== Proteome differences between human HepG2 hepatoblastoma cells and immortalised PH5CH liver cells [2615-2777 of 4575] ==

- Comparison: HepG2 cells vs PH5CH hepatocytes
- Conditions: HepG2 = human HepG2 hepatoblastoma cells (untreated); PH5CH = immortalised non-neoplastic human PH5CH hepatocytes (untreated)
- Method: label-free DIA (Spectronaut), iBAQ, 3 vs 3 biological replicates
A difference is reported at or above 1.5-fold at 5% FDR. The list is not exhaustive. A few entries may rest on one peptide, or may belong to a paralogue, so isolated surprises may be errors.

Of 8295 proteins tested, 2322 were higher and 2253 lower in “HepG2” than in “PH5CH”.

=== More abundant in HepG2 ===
- HNRNPA3 (Heterogeneous nuclear ribonucleoprotein A3) [P51991] [2.4×, 3/3 agree]
- DARS1 (Aspartate--tRNA ligase, cytoplasmic) [P14868] [2.4×, 3/3 agree]
- WDR77 (Methylosome protein WDR77) [Q9BQA1] [2.4×, 3/3 agree]
- SRBD1 (S1 RNA-binding domain-containing protein 1) [Q8N5C6] [2.4×, 3/3 agree]
- CAPN7 (Calpain-7) [Q9Y6W3] [2.4×, 3/3 agree]
- POMGNT2 (Protein O-linked-mannose beta-1,4-N-acetylglucosaminyltransferase 2) [Q8NAT1] [2.4×, 3/3 agree]
- CHURC1 (Protein Churchill) [Q8WUH1] [2.4×, 3/3 agree]
- HIBADH (3-hydroxyisobutyrate dehydrogenase, mitochondrial) [P31937] [2.4×, 3/3 agree]
- MTFMT (Methionyl-tRNA formyltransferase, mitochondrial) [Q96DP5] [2.4×, 3/3 agree]
- EPHX1 (Epoxide hydrolase 1) [P07099] [2.4×, 3/3 agree]
- ATP1B1 (Sodium/potassium-transporting ATPase subunit beta-1) [P05026] [2.4×, 3/3 agree]
- PHPT1 (14 kDa phosphohistidine phosphatase) [Q9NRX4] [2.4×, 3/3 agree]
- NTAN1 (Protein N-terminal asparagine amidohydrolase) [Q96AB6] [2.4×, 3/3 agree]
- HDHD2 (Haloacid dehalogenase-like hydrolase domain-containing protein 2) [Q9H0R4] [2.4×, 3/3 agree]
- PIP4K2A (Phosphatidylinositol 5-phosphate 4-kinase type-2 alpha) [P48426] [2.4×, 3/3 agree]
- RELL1 (RELT-like protein 1) [Q8IUW5] [2.4×, 3/3 agree]
- SARAF (Store-operated calcium entry-associated regulatory factor) [Q96BY9] [2.4×, 3/3 agree]
- XPC (DNA repair protein complementing XP-C cells) [Q01831] [2.4×, 3/3 agree]
- SSR4 (Translocon-associated protein subunit delta) [P51571] [2.4×, 3/3 agree]
- FN1 (Fibronectin) [P02751] [2.4×, 3/3 agree]
- PDHA1 (Pyruvate dehydrogenase E1 component subunit alpha, somatic form, mitochondrial) [P08559] [2.4×, 3/3 agree]
- NPC1 (NPC intracellular cholesterol transporter 1) [O15118] [2.4×, 3/3 agree]
- SLC12A4 (Solute carrier family 12 member 4) [Q9UP95] [2.4×, 3/3 agree]
- KRT19 (Keratin, type I cytoskeletal 19) [P08727] [2.4×, 3/3 agree]
- COA6 (Cytochrome c oxidase assembly factor 6 homolog) [Q5JTJ3] [2.4×, 3/3 agree]
- PHF10 (PHD finger protein 10) [Q8WUB8] [2.4×, 3/3 agree]
- MRPL45 (Large ribosomal subunit protein mL45) [Q9BRJ2] [2.4×, 3/3 agree]
- GUF1 (Translation factor GUF1, mitochondrial) [Q8N442] [2.4×, 3/3 agree]
- PMPCA (Mitochondrial-processing peptidase subunit alpha) [Q10713] [2.4×, 3/3 agree]
- CEBPZ (CCAAT/enhancer-binding protein zeta) [Q03701] [2.4×, 3/3 agree]
- TNFRSF21 (Tumor necrosis factor receptor superfamily member 21) [O75509] [2.4×, 3/3 agree]
- AKR7A2 (Aflatoxin B1 aldehyde reductase member 2) [O43488] [2.4×, 3/3 agree]
- TAB3 (TGF-beta-activated kinase 1 and MAP3K7-binding protein 3) [Q8N5C8] [2.3×, 3/3 agree]
- PRMT5 (Protein arginine N-methyltransferase 5) [O14744] [2.3×, 3/3 agree]
- NDUFAF6 (NADH dehydrogenase (ubiquinone) complex I, assembly factor 6) [Q330K2] [2.3×, 3/3 agree]
- ENTPD6 (Ectonucleoside triphosphate diphosphohydrolase 6) [O75354] [2.3×, 3/3 agree]
- UBXN8 (UBX domain-containing protein 8) [O00124] [2.3×, 3/3 agree]
- HSDL1 (Inactive hydroxysteroid dehydrogenase-like protein 1) [Q3SXM5] [2.3×, 3/3 agree]
- GPX1 (Glutathione peroxidase 1) [P07203] [2.3×, 3/3 agree]
- TM9SF4 (Transmembrane 9 superfamily member 4) [Q92544] [2.3×, 3/3 agree]
- PHACTR4 (Phosphatase and actin regulator 4) [Q8IZ21] [2.3×, 3/3 agree]
- LANCL1 (Glutathione S-transferase LANCL1) [O43813] [2.3×, 3/3 agree]
- CHMP4A (Charged multivesicular body protein 4a) [Q9BY43] [2.3×, 3/3 agree]
- MRPL44 (Large ribosomal subunit protein mL44) [Q9H9J2] [2.3×, 3/3 agree]
- MRPS30 (Large ribosomal subunit protein mL65) [Q9NP92] [2.3×, 3/3 agree]
- SUN2 (SUN domain-containing protein 2) [Q9UH99] [2.3×, 3/3 agree]
- SEC24A (Protein transport protein Sec24A) [O95486] [2.3×, 3/3 agree]
- CYBC1 (Cytochrome b-245 chaperone 1) [Q9BQA9] [2.3×, 3/3 agree]
- DNAJC3 (DnaJ homolog subfamily C member 3) [Q13217] [2.3×, 3/3 agree]
- TRAPPC1 (Trafficking protein particle complex subunit 1) [Q9Y5R8] [2.3×, 3/3 agree]
- ESF1 (ESF1 homolog) [Q9H501] [2.3×, 3/3 agree]
- CYB5R3 (NADH-cytochrome b5 reductase 3) [P00387] [2.3×, 3/3 agree]
- FGFRL1 (Fibroblast growth factor receptor-like 1) [Q8N441] [2.3×, 3/3 agree]
- NSUN6 (tRNA (cytosine(72)-C(5))-methyltransferase NSUN6) [Q8TEA1] [2.3×, 3/3 agree]
- SLC16A3 (Monocarboxylate transporter 4) [O15427] [2.3×, 3/3 agree]
- HMBS (Porphobilinogen deaminase) [P08397] [2.3×, 3/3 agree]
- HSP90B2P (Putative endoplasmin-like protein) [Q58FF3] [2.3×, 3/3 agree]
- TIMM17B (Mitochondrial import inner membrane translocase subunit Tim17-B) [O60830] [2.3×, 3/3 agree]
- ACTG1 (Actin, cytoplasmic 2) [P63261] [2.3×, 3/3 agree]
- REPIN1 (DNA-binding protein REPIN1) [Q9BWE0] [2.3×, 3/3 agree]
- ATP5MF (ATP synthase F(0) complex subunit f, mitochondrial) [P56134] [2.3×, 3/3 agree]
- DSG2 (Desmoglein-2) [Q14126] [2.3×, 3/3 agree]
- BRD3 (Bromodomain-containing protein 3) [Q15059] [2.3×, 3/3 agree]
- ELF1 (ETS-related transcription factor Elf-1) [P32519] [2.3×, 3/3 agree]
- NDUFS7 (NADH dehydrogenase [ubiquinone] iron-sulfur protein 7, mitochondrial) [O75251] [2.3×, 3/3 agree]
- ATIC (Bifunctional purine biosynthesis protein ATIC) [P31939] [2.3×, 3/3 agree]
- THYN1 (Thymocyte nuclear protein 1) [Q9P016] [2.3×, 3/3 agree]
- PHC2 (Polyhomeotic-like protein 2) [Q8IXK0] [2.3×, 3/3 agree]
- DCUN1D5 (DCN1-like protein 5) [Q9BTE7] [2.3×, 3/3 agree]
- UTRN (Utrophin) [P46939] [2.3×, 3/3 agree]
- ATE1 (Arginyl-tRNA--protein transferase 1) [O95260] [2.3×, 3/3 agree]
- ITGB1BP2 (Integrin beta-1-binding protein 2) [Q9UKP3] [2.3×, 3/3 agree]
- SURF4 (Surfeit locus protein 4) [O15260] [2.3×, 3/3 agree]
- CISD3 (CDGSH iron-sulfur domain-containing protein 3, mitochondrial) [P0C7P0] [2.3×, 3/3 agree]
- RWDD2B (RWD domain-containing protein 2B) [P57060] [2.3×, 3/3 agree]
- MRPL37 (Large ribosomal subunit protein mL37) [Q9BZE1] [2.3×, 3/3 agree]
- NDUFA8 (NADH dehydrogenase [ubiquinone] 1 alpha subcomplex subunit 8) [P51970] [2.3×, 3/3 agree]
- AHCY (Adenosylhomocysteinase) [P23526] [2.3×, 3/3 agree]
- PDXDC1 (Pyridoxal-dependent decarboxylase domain-containing protein 1) [Q6P996] [2.3×, 3/3 agree]
- RPF2 (Ribosome production factor 2 homolog) [Q9H7B2] [2.3×, 3/3 agree]
- RSL1D1 (Ribosomal L1 domain-containing protein 1) [O76021] [2.3×, 3/3 agree]
- NDUFB4 (NADH dehydrogenase [ubiquinone] 1 beta subcomplex subunit 4) [O95168] [2.3×, 3/3 agree]

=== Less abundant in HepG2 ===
- VAMP8 (Vesicle-associated membrane protein 8) [Q9BV40] [2.4×, 3/3 agree]
- MED28 (Mediator of RNA polymerase II transcription subunit 28) [Q9H204] [2.4×, 3/3 agree]
- DDAH2 (Putative hydrolase DDAH2) [O95865] [2.4×, 3/3 agree]
- KATNAL1 (Katanin p60 ATPase-containing subunit A-like 1) [Q9BW62] [2.4×, 3/3 agree]
- ATF1 (Cyclic AMP-dependent transcription factor ATF-1) [P18846] [2.4×, 3/3 agree]
- CBR1 (Carbonyl reductase [NADPH] 1) [P16152] [2.4×, 3/3 agree]
- CFAP97 (Cilia- and flagella-associated protein 97) [Q9P2B7] [2.4×, 3/3 agree]
- SLC20A1 (Sodium-dependent phosphate transporter 1) [Q8WUM9] [2.4×, 3/3 agree]
- NFKBIB (NF-kappa-B inhibitor beta) [Q15653] [2.4×, 3/3 agree]
- HAUS1 (HAUS augmin-like complex subunit 1) [Q96CS2] [2.3×, 3/3 agree]
- TONSL (Tonsoku-like protein) [Q96HA7] [2.3×, 3/3 agree]
- PHAX (Phosphorylated adapter RNA export protein) [Q9H814] [2.3×, 3/3 agree]
- C6orf132 (Uncharacterized protein C6orf132) [Q5T0Z8] [2.3×, 3/3 agree]
- SCRIB (Protein scribble homolog) [Q14160] [2.3×, 3/3 agree]
- IPO9 (Importin-9) [Q96P70] [2.3×, 3/3 agree]
- TCF12 (Transcription factor 12) [Q99081] [2.3×, 3/3 agree]
- ITGAV (Integrin alpha-V) [P06756] [2.3×, 3/3 agree]
- MAP4K2 (Mitogen-activated protein kinase kinase kinase kinase 2) [Q12851] [2.3×, 3/3 agree]
- ZFP91 (E3 ubiquitin-protein ligase ZFP91) [Q96JP5] [2.3×, 3/3 agree]
- ZNF106 (Zinc finger protein 106) [Q9H2Y7] [2.3×, 3/3 agree]
- CENPT (Centromere protein T) [Q96BT3] [2.3×, 3/3 agree]
- STAG2 (Cohesin subunit SA-2) [Q8N3U4] [2.3×, 3/3 agree]
- IQGAP1 (Ras GTPase-activating-like protein IQGAP1) [P46940] [2.3×, 3/3 agree]
- CBFB (Core-binding factor subunit beta) [Q13951] [2.3×, 3/3 agree]
- HGSNAT (Heparan-alpha-glucosaminide N-acetyltransferase) [Q68CP4] [2.3×, 2/2 agree]
- TPT1 (Translationally-controlled tumor protein) [P13693] [2.3×, 3/3 agree]
- INF2 (Inverted formin-2) [Q27J81] [2.3×, 3/3 agree]
- FBXO4 (F-box only protein 4) [Q9UKT5] [2.3×, 3/3 agree]
- CDK17 (Cyclin-dependent kinase 17) [Q00537] [2.3×, 3/3 agree]
- LRRC14 (Leucine-rich repeat-containing protein 14) [Q15048] [2.3×, 3/3 agree]
- BORCS6 (BLOC-1-related complex subunit 6) [Q96GS4] [2.3×, 3/3 agree]
- GATC (Glutamyl-tRNA(Gln) amidotransferase subunit C, mitochondrial) [O43716] [2.3×, 3/3 agree]
- GPC1 (Glypican-1) [P35052] [2.3×, 3/3 agree]
- CAPNS1 (Calpain small subunit 1) [P04632] [2.3×, 3/3 agree]
- NAB1 (NGFI-A-binding protein 1) [Q13506] [2.3×, 3/3 agree]
- PAFAH1B1 (Platelet-activating factor acetylhydrolase IB subunit beta) [P43034] [2.3×, 3/3 agree]
- POMK (Protein O-mannose kinase) [Q9H5K3] [2.3×, 3/3 agree]
- ACAP2 (Arf-GAP with coiled-coil, ANK repeat and PH domain-containing protein 2) [Q15057] [2.3×, 3/3 agree]
- MCMBP (Mini-chromosome maintenance complex-binding protein) [Q9BTE3] [2.3×, 3/3 agree]
- IPMK (Inositol polyphosphate multikinase) [Q8NFU5] [2.3×, 2/2 agree]
- C19orf25 (UPF0449 protein C19orf25) [Q9UFG5] [2.3×, 3/3 agree]
- DHFR (Dihydrofolate reductase) [P00374] [2.3×, 3/3 agree]
- UBXN2B (UBX domain-containing protein 2B) [Q14CS0] [2.3×, 3/3 agree]
- WASHC2C (WASH complex subunit 2C) [Q9Y4E1] [2.3×, 3/3 agree]
- NFIA (Nuclear factor 1 A-type) [Q12857] [2.3×, 3/3 agree]
- FUBP1 (Far upstream element-binding protein 1) [Q96AE4] [2.3×, 3/3 agree]
- APOL2 (Apolipoprotein L2) [Q9BQE5] [2.3×, 3/3 agree]
- EIF4H (Eukaryotic translation initiation factor 4H) [Q15056] [2.3×, 3/3 agree]
- LIN7C (Protein lin-7 homolog C) [Q9NUP9] [2.3×, 3/3 agree]
- ETV6 (Transcription factor ETV6) [P41212] [2.3×, 3/3 agree]
- YTHDF3 (YTH domain-containing family protein 3) [Q7Z739] [2.3×, 3/3 agree]
- ISY1 (Pre-mRNA-splicing factor ISY1 homolog) [Q9ULR0] [2.3×, 3/3 agree]
- ATRX (Transcriptional regulator ATRX) [P46100] [2.3×, 3/3 agree]
- KIF27 (Kinesin-like protein KIF27) [Q86VH2] [2.3×, 2/2 agree]
- NES (Nestin) [P48681] [2.3×, 3/3 agree]
- WDHD1 (WD repeat and HMG-box DNA-binding protein 1) [O75717] [2.3×, 3/3 agree]
- NIBAN2 (Protein Niban 2) [Q96TA1] [2.3×, 3/3 agree]
- EIF1AD (Probable RNA-binding protein EIF1AD) [Q8N9N8] [2.3×, 3/3 agree]
- ABR (Active breakpoint cluster region-related protein) [Q12979] [2.3×, 3/3 agree]
- GEN1 (Flap endonuclease GEN homolog 1) [Q17RS7] [2.3×, 3/3 agree]
- NCEH1 (Neutral cholesterol ester hydrolase 1) [Q6PIU2] [2.3×, 3/3 agree]
- SGTA (Small glutamine-rich tetratricopeptide repeat-containing protein alpha) [O43765] [2.3×, 3/3 agree]
- RAB11B (Ras-related protein Rab-11B) [Q15907] [2.3×, 3/3 agree]
- KRI1 (Protein KRI1 homolog) [Q8N9T8] [2.3×, 3/3 agree]
- MAPRE3 (Microtubule-associated protein RP/EB family member 3) [Q9UPY8] [2.3×, 3/3 agree]
- LIMD2 (LIM domain-containing protein 2) [Q9BT23] [2.3×, 3/3 agree]
- AKT1S1 (Proline-rich AKT1 substrate 1) [Q96B36] [2.3×, 3/3 agree]
- SLC9A6 (Sodium/hydrogen exchanger 6) [Q92581] [2.3×, 3/3 agree]
- MYO9B (Unconventional myosin-IXb) [Q13459] [2.3×, 3/3 agree]
- ZFYVE19 (Abscission/NoCut checkpoint regulator) [Q96K21] [2.3×, 3/3 agree]
- EPN2 (Epsin-2) [O95208] [2.3×, 3/3 agree]
- POLR1F (DNA-directed RNA polymerase I subunit RPA43) [Q3B726] [2.3×, 3/3 agree]
- AHNAK2 (Protein AHNAK2) [Q8IVF2] [2.3×, 3/3 agree]
- SVIL (Supervillin) [O95425] [2.3×, 3/3 agree]
- ANKMY2 (Ankyrin repeat and MYND domain-containing protein 2) [Q8IV38] [2.3×, 3/3 agree]
- CNN3 (Calponin-3) [Q15417] [2.2×, 3/3 agree]
- ZFHX3 (Zinc finger homeobox protein 3) [Q15911] [2.2×, 3/3 agree]
- GATAD2A (Transcriptional repressor p66-alpha) [Q86YP4] [2.2×, 3/3 agree]
- ITGB1BP1 (Integrin beta-1-binding protein 1) [O14713] [2.2×, 3/3 agree]
- HAUS6 (HAUS augmin-like complex subunit 6) [Q7Z4H7] [2.2×, 3/3 agree]
- XRN1 (5'-3' exoribonuclease 1) [Q8IZH2] [2.2×, 3/3 agree]